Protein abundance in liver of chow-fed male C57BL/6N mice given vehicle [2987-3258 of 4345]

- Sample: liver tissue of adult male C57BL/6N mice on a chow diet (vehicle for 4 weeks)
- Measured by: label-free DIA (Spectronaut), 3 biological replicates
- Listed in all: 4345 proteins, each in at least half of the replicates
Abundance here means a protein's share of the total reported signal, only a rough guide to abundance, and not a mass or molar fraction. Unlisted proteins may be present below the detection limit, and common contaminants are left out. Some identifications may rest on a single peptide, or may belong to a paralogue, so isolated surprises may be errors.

Gene	Protein name	Share (ppm)
Gypa	Glycophorin-A	14
Cul5	Cullin-5	14
Golim4	Golgi integral membrane protein 4	14
Ccdc93	Coiled-coil domain-containing protein 93	14
Myo1e	Unconventional myosin-Ie	14
Ppp6r1	Serine/threonine-protein phosphatase 6 regulatory subunit 1	14
Smpdl3a	Cyclic GMP-AMP phosphodiesterase SMPDL3A	14
S100a8	Protein S100-A8	14
Hectd1	E3 ubiquitin-protein ligase HECTD1	14
Iba57	Iron-sulfur cluster assembly factor IBA57, mitochondrial	14
Lzic	Protein LZIC	14
Pcna	Proliferating cell nuclear antigen	14
Chmp2a	Charged multivesicular body protein 2a	14
Ndufaf1	Complex I intermediate-associated protein 30, mitochondrial	14
Prpf4	U4/U6 small nuclear ribonucleoprotein Prp4	14
Add3	Gamma-adducin	14
Mmgt1	ER membrane protein complex subunit 5	13
Slc7a2	Cationic amino acid transporter 2	13
Cybc1	Cytochrome b-245 chaperone 1	13
Fadd	FAS-associated death domain protein	13
Cstf3	Cleavage stimulation factor subunit 3	13
Ube2r2	Ubiquitin-conjugating enzyme E2 R2	13
Selenot	Thioredoxin reductase-like selenoprotein T	13
Psen1/Psen2	Presenilin-1	13
Xrn2	5'-3' exoribonuclease 2	13
Sumo2	Small ubiquitin-related modifier 2	13
Atpaf2	ATP synthase mitochondrial F1 complex assembly factor 2	13
Akr1b8	Aldose reductase-related protein 2	13
Trip11	Thyroid hormone receptor interactor 11	13
Mta2	Metastasis-associated protein MTA2	13
Trmt10c	tRNA methyltransferase 10 homolog C	13
Mrps14	Small ribosomal subunit protein uS14m	13
Slc3a2	Amino acid transporter heavy chain SLC3A2	13
Tubg1/Tubg2	Tubulin gamma-1 chain	13
Arpin	Arpin	13
Sars2	Serine--tRNA ligase, mitochondrial	13
Copg2	Coatomer subunit gamma-2	13
Tmx3	Protein disulfide-isomerase TMX3	13
Ptprd	Receptor-type tyrosine-protein phosphatase delta	13
Csnk1d	Casein kinase I isoform delta	13
Ogfod3	2-oxoglutarate and iron-dependent oxygenase domain-containing protein 3	13
Aip	AH receptor-interacting protein	13
Mrpl55	Large ribosomal subunit protein mL55	13
Ubl4a	Ubiquitin-like protein 4A	13
Cdc5l	Cell division cycle 5-like protein	13
Tmem186	Transmembrane protein 186	13
Cmc2	COX assembly mitochondrial protein 2 homolog	13
C5	Complement C5	13
Top2b	DNA topoisomerase 2-beta	13
Galc	Galactocerebrosidase	13
Atp6v1d	V-type proton ATPase subunit D	13
Stab2	Stabilin-2	13
Gnpda1	Glucosamine-6-phosphate deaminase 1	13
Scyl2	SCY1-like protein 2	13
Snca	Alpha-synuclein	13
Commd6	COMM domain-containing protein 6	13
Dsc2	Desmocollin-2	13
Ppp3r1	Calcineurin subunit B type 1	13
Tfr2	Transferrin receptor protein 2	13
Rpa2	Replication protein A 32 kDa subunit	13
Mrpl54	Large ribosomal subunit protein mL54	13
Steap3	Metalloreductase STEAP3	13
Ngly1	Peptide-N(4)-(N-acetyl-beta-glucosaminyl)asparagine amidase	13
Sec24b	SEC24 homolog B, COPII coat complex component	13
Slc16a2	Monocarboxylate transporter 8	13
Hmox1	Heme oxygenase 1	13
Slc31a1	High affinity copper uptake protein 1	13
Galns	N-acetylgalactosamine-6-sulfatase	13
Fuom	Fucose mutarotase	13
Uros	Uroporphyrinogen-III synthase	13
Exoc3	Exocyst complex component 3	13
Otud4	OTU domain-containing protein 4	13
Tmx4	Thioredoxin-related transmembrane protein 4	13
Mrpl47	Large ribosomal subunit protein uL29m	13
Pnn	Pinin	13
Cul4b	Cullin-4B	13
Retreg3	Reticulophagy regulator 3	13
Exosc9	Exosome complex component RRP45	13
Pde12	2',5'-phosphodiesterase 12	13
Tlcd1	TLC domain-containing protein 1	13
Tor1a	Torsin-1A	13
Abhd12	Lysophosphatidylserine lipase ABHD12	13
Cdh1	Cadherin-1	13
Nasp	Nuclear autoantigenic sperm protein	13
C8b	Complement component C8 beta chain	13
Mtnd5	NADH-ubiquinone oxidoreductase chain 5	13
Prpsap2	Phosphoribosyl pyrophosphate synthase-associated protein 2	13
Sdf2	Stromal cell-derived factor 2	13
Spta1	Spectrin alpha chain, erythrocytic 1	13
Hmgb2	High mobility group protein B2	13
Ggct	Gamma-glutamylcyclotransferase	13
Sh3glb1	Endophilin-B1	13
Ppm1k	Protein phosphatase Mn(2+)-dependent 1K	13
Tmem70	Transmembrane protein 70, mitochondrial	13
Prkaa1	5'-AMP-activated protein kinase catalytic subunit alpha-1	13
Enpp3	Ectonucleotide pyrophosphatase/phosphodiesterase family member 3	13
Bdh2	Dehydrogenase/reductase SDR family member 6	13
Mrps9	Small ribosomal subunit protein uS9m	13
Ppih	Peptidyl-prolyl cis-trans isomerase H	13
Rbm10	RNA-binding protein 10	12
Dnajc1	DnaJ homolog subfamily C member 1	12
Snw1	SNW domain-containing protein 1	12
Dnph1	5-hydroxymethyl-dUMP N-hydrolase	12
Grb7	Growth factor receptor-bound protein 7	12
Cyp2b9	Cytochrome P450 2B9	12
Vasp	Vasodilator-stimulated phosphoprotein	12
Nt5c2	Cytosolic purine 5'-nucleotidase	12
Zc3h11a	Zinc finger CCCH domain-containing protein 11A	12
Nup98	Nuclear pore complex protein Nup98-Nup96	12
C1rl	Complement C1r subcomponent-like protein	12
Nherf2	Na(+)/H(+) exchange regulatory cofactor NHE-RF2	12
Stx4	Syntaxin-4	12
Gmpr2	GMP reductase 2	12
Dtymk	Thymidylate kinase	12
Ddx3y	ATP-dependent RNA helicase DDX3Y	12
Acmsd	2-amino-3-carboxymuconate-6-semialdehyde decarboxylase	12
Pfdn5	Prefoldin subunit 5	12
Ahsa2	Activator of 90 kDa heat shock protein ATPase homolog 2	12
Cfdp1	Craniofacial development protein 1	12
Tsg101	Tumor susceptibility gene 101 protein	12
Grsf1	G-rich sequence factor 1	12
Mtss1	Protein MTSS 1	12
Abca8b	ABC-type organic anion transporter ABCA8B	12
Syvn1	E3 ubiquitin-protein ligase synoviolin	12
Snx4	Sorting nexin-4	12
Msrb2	Methionine-R-sulfoxide reductase B2, mitochondrial	12
Mvd	Diphosphomevalonate decarboxylase	12
Plpp1	Phospholipid phosphatase 1	12
Sgk2	Serine/threonine-protein kinase Sgk2	12
Clec4g	C-type lectin domain family 4 member G	12
Slc30a1	Proton-coupled zinc antiporter SLC30A1	12
Timm23	Mitochondrial import inner membrane translocase subunit Tim23	12
Hnf4a	Hepatocyte nuclear factor 4-alpha	12
Lmf2	Lipase maturation factor 2	12
Uap1l1	UDP-N-acetylhexosamine pyrophosphorylase-like protein 1	12
Trim56	E3 ubiquitin-protein ligase TRIM56	12
Washc2	WASH complex subunit 2	12
Hbs1l	HBS1-like protein	12
Pigbos1	MCG1034862	12
Miga2	Mitoguardin 2	12
Fkbp15	FK506-binding protein 15	12
Herpud1	Homocysteine-responsive endoplasmic reticulum-resident ubiquitin-like domain member 1 protein	12
Pds5b	Sister chromatid cohesion protein PDS5 homolog B	12
Stx5	Syntaxin-5	12
Nectin2	Nectin-2	12
Mrps17	Small ribosomal subunit protein uS17m	12
Siae	Sialate O-acetylesterase	12
Stk24	Serine/threonine-protein kinase 24	12
Nadsyn1	Glutamine-dependent NAD(+) synthetase	12
Dcun1d1	DCN1-like protein 1	12
Sat2	Thialysine N-epsilon-acetyltransferase	12
Ipo9	Importin-9	12
Mtor	Serine/threonine-protein kinase mTOR	12
Npl	N-acetylneuraminate lyase	12
Hars2	Histidine--tRNA ligase, mitochondrial	12
Gabarapl2	Gamma-aminobutyric acid receptor-associated protein-like 2	12
Tax1bp3	Tax1-binding protein 3	12
Tmem254	Transmembrane protein 254	12
Eng	Endoglin	12
Polr2m	Polymerase (RNA) II (DNA directed) polypeptide M	12
Kank2	KN motif and ankyrin repeat domain-containing protein 2	12
Shc1/Shc2	SHC-transforming protein 1	12
Mboat7	Membrane-bound acylglycerophosphatidylinositol O-acyltransferase MBOAT7	12
Adss2	Adenylosuccinate synthetase isozyme 2	12
Itgb7	Integrin beta-7	12
Cyrib	CYFIP-related Rac1 interactor B	12
Dnajb2	DnaJ homolog subfamily B member 2	12
Sult1c2	Sulfotransferase 1C2	12
Ublcp1	Ubiquitin-like domain-containing CTD phosphatase 1	12
Ik	Protein Red	12
Nckap1	Nck-associated protein 1	12
Hax1	HCLS1-associated protein X-1	12
Chmp5	Charged multivesicular body protein 5	12
Cdo1	Cysteine dioxygenase type 1	12
Dph5	Diphthine methyl ester synthase	12
Fbxo6	F-box only protein 6	12
Plcg1	1-phosphatidylinositol 4,5-bisphosphate phosphodiesterase gamma-1	12
Tcf25	Ribosome quality control complex subunit TCF25	12
Pld4	5'-3' exonuclease PLD4	12
Znf622	Cytoplasmic 60S subunit biogenesis factor ZNF622	12
Slc25a46	Mitochondrial outer membrane protein SLC25A46	12
Usp7	Ubiquitin carboxyl-terminal hydrolase 7	12
Stub1	E3 ubiquitin-protein ligase CHIP	12
Ciao1	Probable cytosolic iron-sulfur protein assembly protein CIAO1	12
Gosr2	Golgi SNAP receptor complex member 2	11
Chchd1	Small ribosomal subunit protein mS37	11
Cyp4a12b	Cytochrome P450 4A12B	11
Snf8	Vacuolar-sorting protein SNF8	11
Ptk2	Focal adhesion kinase 1	11
Brk1	Protein BRICK1	11
Aif1	Allograft inflammatory factor 1	11
Ube2b	Ubiquitin-conjugating enzyme E2 B	11
Rock1	Rho-associated protein kinase 1	11
Uap1	UDP-N-acetylhexosamine pyrophosphorylase	11
Rars2	Probable arginine--tRNA ligase, mitochondrial	11
Ptgs1	Prostaglandin G/H synthase 1	11
Arfgef1	Brefeldin A-inhibited guanine nucleotide-exchange protein 1	11
Gtf2i	General transcription factor II-I	11
Srd5a1	3-oxo-5-alpha-steroid 4-dehydrogenase 1	11
Osbpl8	Oxysterol-binding protein-related protein 8	11
Helz2	3'-5' exoribonuclease HELZ2	11
Mrpl27	Large ribosomal subunit protein bL27m	11
Tprkb	EKC/KEOPS complex subunit Tprkb	11
Lsm14a	Protein LSM14 homolog A	11
Kif1b	Kinesin-like protein KIF1B	11
Cdkn2aip	CDKN2A-interacting protein	11
Ranbp10	Ran-binding protein 10	11
Fhit	Bis(5'-adenosyl)-triphosphatase	11
Macroh2a2	Core histone macro-H2A.2	11
Usp19	Ubiquitin carboxyl-terminal hydrolase 19	11
Vbp1	Prefoldin subunit 3	11
Znf326	DBIRD complex subunit ZNF326	11
Gigyf2	GRB10-interacting GYF protein 2	11
Crp	C-reactive protein	11
Sigirr	Single Ig IL-1-related receptor	11
Mrps18b	Small ribosomal subunit protein mS40	11
Mtres1	Mitochondrial transcription rescue factor 1	11
Sh3bgrl2	SH3 domain-binding glutamic acid-rich-like protein 2	11
Serpinh1	Serpin H1	11
Cst3	Cystatin-C	11
Map7	Ensconsin	11
Stra6l	Stimulated by retinoic acid gene 6 protein-like	11
Setd3	Actin-histidine N-methyltransferase	11
Znrd2	Protein ZNRD2	11
Hmgn2	Non-histone chromosomal protein HMG-17	11
Golga7	Golgin subfamily A member 7	11
Hexim1	Protein HEXIM1	11
Scrib	Protein scribble homolog	11
Mtus1	Microtubule-associated tumor suppressor 1 homolog	11
Ube2v2	Ubiquitin-conjugating enzyme E2 variant 2	11
Bnip3l	BCL2/adenovirus E1B 19 kDa protein-interacting protein 3-like	11
Fbxo34	F-box only protein 34	11
Tmem115	Transmembrane protein 115	11
Msi2	RNA-binding protein Musashi homolog 2	11
Dynlt3	Dynein light chain Tctex-type 3	11
Fxr1	RNA-binding protein FXR1	11
Ppp4c	Serine/threonine-protein phosphatase 4 catalytic subunit	11
P01664	Ig kappa chain V-III region CBPC 101	11
Lias	Lipoyl synthase, mitochondrial	11
Hnrnph3	Heterogeneous nuclear ribonucleoprotein H3	11
Tns3	Tensin-3	11
Cpsf1	Cleavage and polyadenylation specificity factor subunit 1	11
Rdh10	Retinol dehydrogenase 10	11
Ighv3-5	Immunoglobulin heavy variable 3-5	11
Commd1	COMM domain-containing protein 1	11
Strn3	Striatin-3	11
Prcp	Lysosomal Pro-X carboxypeptidase	11
Szrd1	SUZ RNA-binding domain-containing	11
F10	Coagulation factor X	11
Ralbp1	RalA-binding protein 1	11
Reps1	RalBP1-associated Eps domain-containing protein 1	11
Golga2	Golgin subfamily A member 2	11
Thop1	Thimet oligopeptidase	11
Sh3glb2	Endophilin-B2	11
Selenop	Selenoprotein P	11
Slc17a3		11
Slc39a7	Zinc transporter SLC39A7	11
Nlrx1	NLR family member X1	11
Mlxipl	Carbohydrate-responsive element-binding protein	11
Casp7	Caspase-7	11
Tomm34	Mitochondrial import receptor subunit TOM34	11
Nmnat1	Nicotinamide/nicotinic acid mononucleotide adenylyltransferase 1	11
Sdc4	Syndecan-4	11
Tap1	Antigen peptide transporter 1	11
Oxnad1	Oxidoreductase NAD-binding domain-containing protein 1	11
Camk2d	Calcium/calmodulin-dependent protein kinase type II subunit delta	11
Pafah1b3	Platelet-activating factor acetylhydrolase IB subunit alpha1	11
Eif4g3	Eukaryotic translation initiation factor 4 gamma 3	11
Mocs2	Molybdopterin synthase catalytic subunit	11
Amdhd2	N-acetylglucosamine-6-phosphate deacetylase	11
Adck5	Uncharacterized aarF domain-containing protein kinase 5	11
Sh3gl1	Endophilin-A2	11